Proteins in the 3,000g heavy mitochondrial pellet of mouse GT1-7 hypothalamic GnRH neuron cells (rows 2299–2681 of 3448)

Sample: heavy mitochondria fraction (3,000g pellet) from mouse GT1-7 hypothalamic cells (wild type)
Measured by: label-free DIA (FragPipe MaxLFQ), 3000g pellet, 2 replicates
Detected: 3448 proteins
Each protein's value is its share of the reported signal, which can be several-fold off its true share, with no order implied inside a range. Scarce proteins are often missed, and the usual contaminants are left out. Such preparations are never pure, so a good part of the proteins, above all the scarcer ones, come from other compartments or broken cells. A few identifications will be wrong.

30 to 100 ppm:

| gene | protein |
| --- | --- |
| Aacs | Acetoacetyl-CoA synthetase |
| Aak1 | AP2-associated protein kinase 1 |
| Abca7 | ATP-binding cassette sub-family A member 7 |
| Abhd14b | Putative protein-lysine deacylase ABHD14B |
| Abhd6 | Monoacylglycerol lipase ABHD6 |
| Abi2 | Abl interactor 2 |
| Acaca | Acetyl-CoA carboxylase 1 |
| Acad8 | Isobutyryl-CoA dehydrogenase, mitochondrial |
| Acsf2 | Medium-chain acyl-CoA ligase ACSF2, mitochondrial |
| Adsl | Adenylosuccinate lyase |
| Agpat4 | 1-acyl-sn-glycerol-3-phosphate acyltransferase delta |
| Ahsa2 | Activator of 90 kDa heat shock protein ATPase homolog 2 |
| Akap1 | A-kinase anchor protein 1, mitochondrial |
| Akap13 | A-kinase anchor protein 13 |
| Akr7a2 | Aflatoxin B1 aldehyde reductase member 2 |
| Aldh1l2 | Mitochondrial 10-formyltetrahydrofolate dehydrogenase |
| Aldh9a1 | 4-trimethylaminobutyraldehyde dehydrogenase |
| Alg2 | Alpha-1,3/1,6-mannosyltransferase ALG2 |
| Anapc1 | Anaphase-promoting complex subunit 1 |
| Ankrd17 | Ankyrin repeat domain-containing protein 17 |
| Ano8 | Anoctamin-8 |
| Anxa6 | Annexin A6 |
| Ap1s2 | AP-1 complex subunit sigma-2 |
| Ap3d1 | AP-3 complex subunit delta-1 |
| Ap3m1 | AP-3 complex subunit mu-1 |
| Apbb2 | Amyloid beta precursor protein binding family B member 2 |
| Aprt | Adenine phosphoribosyltransferase |
| Arhgap10 | Rho GTPase-activating protein 10 |
| Arhgef1 | Rho guanine nucleotide exchange factor 1 |
| Arl1 | ADP-ribosylation factor-like protein 1 |
| Arl2 | ADP-ribosylation factor-like protein 2 |
| Arl3 | ADP-ribosylation factor-like protein 3 |
| Arpp19 | cAMP-regulated phosphoprotein 19 |
| Asb4 | Ankyrin repeat and SOCS box protein 4 |
| Ash2l | Set1/Ash2 histone methyltransferase complex subunit ASH2 |
| Atp7a | Copper-transporting ATPase 1 |
| Axl | Tyrosine-protein kinase receptor UFO |
| B4galt4 | Beta-1,4-galactosyltransferase 4 |
| Bcas2 | Pre-mRNA-splicing factor SPF27 |
| Bckdha | 2-oxoisovalerate dehydrogenase subunit alpha, mitochondrial |
| Bola2 | BolA-like protein 2 |
| Bud31 | Protein BUD31 homolog |
| Calcoco1 | Calcium-binding and coiled-coil domain-containing protein 1 |
| Cars1 | Cysteine--tRNA ligase, cytoplasmic |
| Cbfb | Core-binding factor subunit beta |
| Cbx1 | Chromobox protein homolog 1 |
| Ccar2 | Cell cycle and apoptosis regulator protein 2 |
| Ccdc124 | Coiled-coil domain-containing protein 124 |
| Ccdc88a | Girdin |
| Cd151 | CD151 antigen |
| Cdc40 | Pre-mRNA-processing factor 17 |
| Cdc42bpa | Serine/threonine-protein kinase MRCK alpha |
| Cdkn1b | Cyclin-dependent kinase inhibitor 1B |
| Cebpzos | Protein CEBPZOS |
| Cep170 | Centrosomal protein of 170 kDa |
| Cept1 | Choline/ethanolaminephosphotransferase 1 |
| Chaf1b | Chromatin assembly factor 1 subunit B |
| Chlsn | Cholesin |
| Chmp4b | Charged multivesicular body protein 4b |
| Cit | Citron Rho-interacting kinase |
| Clasp1 | CLIP-associating protein 1 |
| Clcc1 | Chloride channel CLIC-like protein 1 |
| Clcn5 | H(+)/Cl(-) exchange transporter 5 |
| Cnot9 | CCR4-NOT transcription complex subunit 9 |
| Cnst | Consortin |
| Commd6 | COMM domain-containing protein 6 |
| Copg2 | Coatomer subunit gamma-2 |
| Cops5 | COP9 signalosome complex subunit 5 |
| Cotl1 | Coactosin-like protein |
| Cpne2 | Copine-2 |
| Cpsf3 | Cleavage and polyadenylation specificity factor subunit 3 |
| Csk | Tyrosine-protein kinase CSK |
| Csnk1a1 | Casein kinase I isoform alpha |
| Cstf1 | Cleavage stimulation factor subunit 1 |
| Ctbp2 | C-terminal-binding protein 2 |
| Ctdp1 | RNA polymerase II subunit A C-terminal domain phosphatase |
| Cul4a | Cullin-4A |
| Cul5 | Cullin-5 |
| Dbt | Lipoamide acyltransferase component of branched-chain alpha-keto acid dehydrogenase complex, mitochondrial |
| Dctn4 | Dynactin subunit 4 |
| Dctn5 | Dynactin subunit 5 |
| Ddb1 | DNA damage-binding protein 1 |
| Denr | Density-regulated protein |
| Dhx36 | ATP-dependent DNA/RNA helicase DHX36 |
| Dlgap5 | Disks large-associated protein 5 |
| Dnajc2 | DnaJ homolog subfamily C member 2 |
| Dnajc7 | DnaJ homolog subfamily C member 7 |
| Dnajc9 | DnaJ homolog subfamily C member 9 |
| Dock11 | Dedicator of cytokinesis protein 11 |
| Dock6 | Dedicator of cytokinesis protein 6 |
| Drg1 | Developmentally-regulated GTP-binding protein 1 |
| Dyrk1a | Dual specificity tyrosine-phosphorylation-regulated kinase 1A |
| Echdc1 | Ethylmalonyl-CoA decarboxylase |
| Edc3 | Enhancer of mRNA-decapping protein 3 |
| Eif2b2 | Translation initiation factor eIF2B subunit beta |
| Eif2b4 | Translation initiation factor eIF2B subunit delta |
| Eif3m | Eukaryotic translation initiation factor 3 subunit M |
| Eif6 | Eukaryotic translation initiation factor 6 |
| Enpp5 | Ectonucleotide pyrophosphatase/phosphodiesterase family member 5 |
| Eny2 | Transcription and mRNA export factor ENY2 |
| Ep300 | Histone acetyltransferase p300 |
| Epb41 | Protein 4.1 |
| Erc1 | ELKS/Rab6-interacting/CAST family member 1 |
| Exoc2 | Exocyst complex component 2 |
| Exosc5 | Exosome complex component RRP46 |
| Ext2 | Exostosin-2 |
| F8a1 | 40-kDa huntingtin-associated protein |
| Fahd1 | Oxaloacetate tautomerase FAHD1, mitochondrial |
| Fam120c | Constitutive coactivator of PPAR-gamma-like protein 2 |
| Fhl3 | Four and a half LIM domains protein 3 |
| Frg1 | Protein FRG1 |
| Fscn1 | Fascin |
| Fzd6 | Frizzled-6 |
| Gatad2b | Transcriptional repressor p66-beta |
| Gcc2 | GRIP and coiled-coil domain-containing protein 2 |
| Gdi1 | Rab GDP dissociation inhibitor alpha |
| Gga1 | ADP-ribosylation factor-binding protein GGA1 |
| Gga2 | ADP-ribosylation factor-binding protein GGA2 |
| Ghitm | Growth hormone-inducible transmembrane protein |
| Gigyf2 | GRB10-interacting GYF protein 2 |
| Gipc1 | PDZ domain-containing protein GIPC1 |
| Glul | Glutamine synthetase |
| Gnrh1 | Progonadoliberin-1 |
| Golga7 | Golgin subfamily A member 7 |
| Gpat4 | Glycerol-3-phosphate acyltransferase 4 |
| Gphn | Gephyrin |
| Gpsm1 | G-protein-signaling modulator 1 |
| Gpx4 | Phospholipid hydroperoxide glutathione peroxidase GPX4 |
| Gpx8 | Probable glutathione peroxidase 8 |
| Gtf2b | Transcription initiation factor IIB |
| Gys1 | Glycogen [starch] synthase, muscle |
| Hacl1 | 2-hydroxyacyl-CoA lyase 1 |
| Haus8 | HAUS augmin-like complex subunit 8 |
| Hdhd3 | Haloacid dehalogenase-like hydrolase domain-containing protein 3 |
| Heg1 | Protein HEG homolog 1 |
| Hs1bp3 | HCLS1-binding protein 3 |
| Hspa14 | Heat shock 70 kDa protein 14 |
| Hspa1l | Heat shock 70 kDa protein 1-like |
| Hspa4 | Heat shock 70 kDa protein 4 |
| Idh1 | Isocitrate dehydrogenase [NADP] cytoplasmic |
| Igf2bp2 | Insulin-like growth factor 2 mRNA-binding protein 2 |
| Il17rd | Interleukin-17 receptor D |
| Ipo4 | Importin-4 |
| Ipo9 | Importin-9 |
| Iqsec1 | IQ motif and SEC7 domain-containing protein 1 |
| Ist1 | IST1 homolog |
| Itch | E3 ubiquitin-protein ligase Itchy |
| Itfg1 | T-cell immunomodulatory protein |
| Itga1 | Integrin alpha-1 |
| Itm2b | Integral membrane protein 2B |
| Itprid2 | Protein ITPRID2 |
| Ivd | Isovaleryl-CoA dehydrogenase, mitochondrial |
| Jagn1 | Protein jagunal homolog 1 |
| Jam3 | Junctional adhesion molecule C |
| Jmy | Junction-mediating and -regulatory protein |
| Jup | Junction plakoglobin |
| Kdm1a | Lysine-specific histone demethylase 1A |
| Kiaa1671 | Uncharacterized protein KIAA1671 |
| Kif20a | Kinesin-like protein KIF20A |
| Kif4 | Chromosome-associated kinesin KIF4 |
| Klc1 | Kinesin light chain 1 |
| Klc2 | Kinesin light chain 2 |
| Kpna6 | Importin subunit alpha-7 |
| Lage3 | EKC/KEOPS complex subunit Lage3 |
| Lgals6 | Galectin-6 |
| Lmbrd2 | G-protein coupled receptor-associated protein LMBRD2 |
| Lmtk2 | Serine/threonine-protein kinase LMTK2 |
| Lrch4 | Leucine-rich repeat and calponin homology domain-containing protein 4 |
| Lrrc40 | Leucine-rich repeat-containing protein 40 |
| Lrrc58 | Leucine-rich repeat-containing protein 58 |
| Lrrfip2 | Leucine-rich repeat flightless-interacting protein 2 |
| Lsm3 | U6 snRNA-associated Sm-like protein LSm3 |
| Ltv1 | Protein LTV1 homolog |
| Luc7l | Putative RNA-binding protein Luc7-like 1 |
| Luc7l3 | Luc7-like protein 3 |
| Lyar | Cell growth-regulating nucleolar protein |
| Lyrm4 | LYR motif-containing protein 4 |
| Maco1 | Macoilin |
| Macroh2a1 | Core histone macro-H2A.1 |
| Mad2l1 | Mitotic spindle assembly checkpoint protein MAD2A |
| Maged1 | Melanoma-associated antigen D1 |
| Manba | Beta-mannosidase |
| Map1a | Microtubule-associated protein 1A |
| Map1s | Microtubule-associated protein 1S |
| Map2k1 | Dual specificity mitogen-activated protein kinase kinase 1 |
| Mapre3 | Microtubule-associated protein RP/EB family member 3 |
| Mcat | Malonyl-CoA-acyl carrier protein transacylase, mitochondrial |
| Mcmbp | Mini-chromosome maintenance complex-binding protein |
| Mcrip1 | Mapk-regulated corepressor-interacting protein 1 |
| Mecp2 | Methyl-CpG-binding protein 2 |
| Minpp1 | Multiple inositol polyphosphate phosphatase 1 |
| Mmab | Corrinoid adenosyltransferase MMAB |
| Morf4l2 | Mortality factor 4-like protein 2 |
| Mospd1 | Motile sperm domain-containing protein 1 |
| Mpst | 3-mercaptopyruvate sulfurtransferase |
| Mrpl30 | Large ribosomal subunit protein uL30m |
| Mrpl48 | Large ribosomal subunit protein mL48 |
| Mrps17 | Small ribosomal subunit protein uS17m |
| Mrps18b | Small ribosomal subunit protein mS40 |
| Mta3 | Metastasis-associated protein MTA3 |
| Mtcl2 | Microtubule cross-linking factor 2 |
| Mtres1 | Mitochondrial transcription rescue factor 1 |
| Mtrex | Exosome RNA helicase MTR4 |
| Myh8 | Myosin-8 |
| Mylk | Myosin light chain kinase, smooth muscle |
| Nagpa | N-acetylglucosamine-1-phosphodiester alpha-N-acetylglucosaminidase |
| Ncbp2 | Nuclear cap-binding protein subunit 2 |
| Ndrg3 | Protein NDRG3 |
| Ndufaf1 | Complex I intermediate-associated protein 30, mitochondrial |
| Nedd1 | Protein NEDD1 |
| Nfkb2 | Nuclear factor NF-kappa-B p100 subunit |
| Nln | Neurolysin, mitochondrial |
| Nme1 | Nucleoside diphosphate kinase A |
| Noa1 | Nitric oxide-associated protein 1 |
| Nol3 | Nucleolar protein 3 |
| Nsun2 | RNA cytosine C(5)-methyltransferase NSUN2 |
| Nt5c3a | Cytosolic 5'-nucleotidase 3A |
| Ntn4 | Netrin-4 |
| Nubp2 | Cytosolic Fe-S cluster assembly factor NUBP2 |
| Nubpl | Iron-sulfur cluster transfer protein NUBPL |
| Numbl | Numb-like protein |
| Nup133 | Nuclear pore complex protein Nup133 |
| Nup35 | Nucleoporin NUP35 |
| Nup54 | Nuclear pore complex protein Nup54 |
| Nup88 | Nuclear pore complex protein Nup88 |
| Odr4 | Protein odr-4 homolog |
| Osbpl1a | Oxysterol-binding protein-related protein 1 |
| Osbpl5 | Oxysterol-binding protein-related protein 5 |
| Ostc | Oligosaccharyltransferase complex subunit OSTC |
| Ostm1 | Osteopetrosis-associated transmembrane protein 1 |
| P2rx4 | P2X purinoceptor 4 |
| Pabpn1 | Polyadenylate-binding protein 2 |
| Pald1 | Paladin |
| Pard6g | Partitioning defective 6 homolog gamma |
| Park7 | Parkinson disease protein 7 homolog |
| Parp10 | Protein mono-ADP-ribosyltransferase PARP10 |
| Parva | Alpha-parvin |
| Pcca | Propionyl-CoA carboxylase alpha chain, mitochondrial |
| Pcyt1a | Choline-phosphate cytidylyltransferase A |
| Pdcd10 | Programmed cell death protein 10 |
| Pdcl3 | Phosducin-like protein 3 |
| Pdlim2 | PDZ and LIM domain protein 2 |
| Pdzd8 | PDZ domain-containing protein 8 |
| Pecr | Peroxisomal trans-2-enoyl-CoA reductase |
| Pet117 | Protein PET117 homolog, mitochondrial |
| Pex6 | Peroxisomal ATPase PEX6 |
| Pfkp | ATP-dependent 6-phosphofructokinase, platelet type |
| Pgs1 | CDP-diacylglycerol--glycerol-3-phosphate 3-phosphatidyltransferase, mitochondrial |
| Phactr4 | Phosphatase and actin regulator 4 |
| Pi4k2a | Phosphatidylinositol 4-kinase type 2-alpha |
| Pih1d1 | PIH1 domain-containing protein 1 |
| Pip5k1a | Phosphatidylinositol 4-phosphate 5-kinase type-1 alpha |
| Pkmyt1 | Membrane-associated tyrosine- and threonine-specific cdc2-inhibitory kinase |
| Pkp4 | Plakophilin-4 |
| Plat | Tissue-type plasminogen activator |
| Plod2 | Procollagen-lysine,2-oxoglutarate 5-dioxygenase 2 |
| Pnpla6 | Patatin-like phospholipase domain-containing protein 6 |
| Pnpla7 | Patatin-like phospholipase domain-containing protein 7 |
| Pofut2 | GDP-fucose protein O-fucosyltransferase 2 |
| Pola1 | DNA polymerase alpha catalytic subunit |
| Pold2 | DNA polymerase delta subunit 2 |
| Poldip3 | Polymerase delta-interacting protein 3 |
| Pole | DNA polymerase epsilon catalytic subunit A |
| Pole3 | DNA polymerase epsilon subunit 3 |
| Pole4 | DNA polymerase epsilon subunit 4 |
| Polr2b | DNA-directed RNA polymerase II subunit RPB2 |
| Polr2e | DNA-directed RNA polymerases I, II, and III subunit RPABC1 |
| Ppa2 | Inorganic pyrophosphatase 2, mitochondrial |
| Ppic | Peptidyl-prolyl cis-trans isomerase C |
| Ppp1r12b | Protein phosphatase 1 regulatory subunit 12B |
| Ppp1r9b | Neurabin-2 |
| Ppp2r1b | Serine/threonine-protein phosphatase 2A 65 kDa regulatory subunit A beta isoform |
| Pptc7 | Protein phosphatase PTC7 homolog |
| Pqbp1 | Polyglutamine-binding protein 1 |
| Prim2 | DNA primase large subunit |
| Prkab1 | 5'-AMP-activated protein kinase subunit beta-1 |
| Prkcd | Protein kinase C delta type |
| Prpf31 | U4/U6 small nuclear ribonucleoprotein Prp31 |
| Psmd10 | 26S proteasome non-ATPase regulatory subunit 10 |
| Psmd8 | 26S proteasome non-ATPase regulatory subunit 8 |
| Psme2 | Proteasome activator complex subunit 2 |
| Ptgr3 | Prostaglandin reductase-3 |
| Ptpa | Serine/threonine-protein phosphatase 2A activator |
| Q8K039 | Uncharacterized protein KIAA1143 homolog |
| Rab8b | Ras-related protein Rab-8B |
| Rabgap1 | Rab GTPase-activating protein 1 |
| Rabl3 | Rab-like protein 3 |
| Rad21 | Double-strand-break repair protein rad21 homolog |
| Ranbp9 | Ran-binding protein 9 |
| Rap1gds1 | Rap1 GTPase-GDP dissociation stimulator 1 |
| Rbm12 | RNA-binding protein 12 |
| Rcn1 | Reticulocalbin-1 |
| Reep4 | Receptor expression-enhancing protein 4 |
| Rer1 | Protein RER1 |
| Rfc5 | Replication factor C subunit 5 |
| Rgs10 | Regulator of G-protein signaling 10 |
| Rhod | Rho-related GTP-binding protein RhoD |
| Ripor1 | Rho family-interacting cell polarization regulator 1 |
| Rnf121 | E3 ubiquitin ligase Rnf121 |
| Ror2 | Tyrosine-protein kinase transmembrane receptor ROR2 |
| Rpap3 | RNA polymerase II-associated protein 3 |
| Rragc | Ras-related GTP-binding protein C |
| Rras | Ras-related protein R-Ras |
| RtcA | RNA 3'-terminal phosphate cyclase |
| Rtn4ip1 | NAD(P)H oxidoreductase RTN4IP1, mitochondrial |
| Sar1a | Small COPII coat GTPase SAR1A |
| Scpep1 | Retinoid-inducible serine carboxypeptidase |
| Sdc4 | Syndecan-4 |
| Sec22a | Vesicle-trafficking protein SEC22a |
| Sema3c | Semaphorin-3C |
| Septin10 | Septin-10 |
| Set | Protein SET |
| Sf3b6 | Splicing factor 3B subunit 6 |
| Sh3bgrl | Adapter Sh3bgrl |
| Sh3glb2 | Endophilin-B2 |
| Sh3kbp1 | SH3 domain-containing kinase-binding protein 1 |
| Sipa1 | Signal-induced proliferation-associated protein 1 |
| Sirt2 | NAD-dependent protein deacetylase sirtuin-2 |
| Slc20a2 | Sodium-dependent phosphate transporter 2 |
| Slx9 | Ribosome biogenesis protein SLX9 homolog |
| Smchd1 | Structural maintenance of chromosomes flexible hinge domain-containing protein 1 |
| Smndc1 | Survival of motor neuron-related-splicing factor 30 |
| Smu1 | WD40 repeat-containing protein SMU1 |
| Snx30 | Sorting nexin-30 |
| Sorbs1 | Sorbin and SH3 domain-containing protein 1 |
| Sort1 | Sortilin |
| Sparc | SPARC |
| Srgap2 | SLIT-ROBO Rho GTPase-activating protein 2 |
| Ssc5d | Soluble scavenger receptor cysteine-rich domain-containing protein SSC5D |
| Ssrp1 | FACT complex subunit SSRP1 |
| St3gal2 | CMP-N-acetylneuraminate-beta-galactosamide-alpha-2,3-sialyltransferase 2 |
| Stam | Signal transducing adapter molecule 1 |
| Stk24 | Serine/threonine-protein kinase 24 |
| Stx18 | Syntaxin-18 |
| Stx8 | Syntaxin-8 |
| Swap70 | Switch-associated protein 70 |
| Syap1 | Synapse-associated protein 1 |
| Syngr3 | Synaptogyrin-3 |
| Synrg | Synergin gamma |
| Sypl1 | Synaptophysin-like protein 1 |
| Taco1 | Translational activator of cytochrome c oxidase 1 |
| Taok1 | Serine/threonine-protein kinase TAO1 |
| Tbl1x | F-box-like/WD repeat-containing protein TBL1X |
| Tcea1 | Transcription elongation factor A protein 1 |
| Thbs3 | Thrombospondin-3 |
| Timm17a | Mitochondrial import inner membrane translocase subunit Tim17-A |
| Timm29 | Mitochondrial import inner membrane translocase subunit Tim29 |
| Tjap1 | Tight junction-associated protein 1 |
| Tkfc | Triokinase/FMN cyclase |
| Tmem11 | Transmembrane protein 11, mitochondrial |
| Tmem263 | Transmembrane protein 263 |
| Top3b | DNA topoisomerase 3-beta-1 |
| Tor1b | Torsin-1B |
| Tp53bp2 | Apoptosis-stimulating of p53 protein 2 |
| Tpx2 | Targeting protein for Xklp2 |
| Tra2a | Transformer-2 protein homolog alpha |
| Trabd | TraB domain-containing protein |
| Trpc6 | Short transient receptor potential channel 6 |
| Tspan4 | Tetraspanin-4 |
| Ttc9c | Tetratricopeptide repeat protein 9C |
| Tubb3 | Tubulin beta-3 chain |
| Txlna | Alpha-taxilin |
| Txnrd2 | Thioredoxin reductase 2, mitochondrial |
| Uba6 | Ubiquitin-like modifier-activating enzyme 6 |
| Ube2c | Ubiquitin-conjugating enzyme E2 C |
| Ube2z | Ubiquitin-conjugating enzyme E2 Z |
| Unc119 | Protein unc-119 homolog A |
| Unc45a | Protein unc-45 homolog A |
| Usp15 | Ubiquitin carboxyl-terminal hydrolase 15 |
| Usp47 | Ubiquitin carboxyl-terminal hydrolase 47 |
| Uxs1 | UDP-glucuronic acid decarboxylase 1 |
| Vamp4 | Vesicle-associated membrane protein 4 |
| Vps16 | Vacuolar protein sorting-associated protein 16 homolog |
| Vps28 | Vacuolar protein sorting-associated protein 28 homolog |
| Vps36 | Vacuolar protein-sorting-associated protein 36 |
| Vps4b | Vacuolar protein sorting-associated protein 4B |
| Wasf2 | Actin-binding protein WASF2 |
| Wdr11 | WD repeat-containing protein 11 |
| Wdr13 | WD repeat-containing protein 13 |
| Wdr47 | WD repeat-containing protein 47 |
| Xrcc6 | X-ray repair cross-complementing protein 6 |
| Zdhhc17 | Palmitoyltransferase ZDHHC17 |
| Znrd2 | Protein ZNRD2 |